== Chlamydomonas reinhardtii CHLRE_12g520500v5 60S acidic ribosomal protein P0 ==

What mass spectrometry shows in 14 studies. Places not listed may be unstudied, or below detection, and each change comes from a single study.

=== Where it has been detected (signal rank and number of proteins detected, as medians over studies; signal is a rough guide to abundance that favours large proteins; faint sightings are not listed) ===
• cultured cells | no. 55 of 2600 (11 studies, middle half 46 to 58)

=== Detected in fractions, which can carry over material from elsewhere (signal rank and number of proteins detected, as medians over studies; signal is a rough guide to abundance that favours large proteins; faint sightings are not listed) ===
• cultured cells, thylakoids | no. 70 of 2200 (1 study)
• cultured cells, membranes | no. 78 of 1800 (1 study)
• cilia | no. 280 of 1100 (1 study)

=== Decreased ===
• very low CO2 (24 h) vs high CO2, in wild type — Chlamydomonas reinhardtii CC-4349 cells grown photoautotrophically — 1.8x (n=6)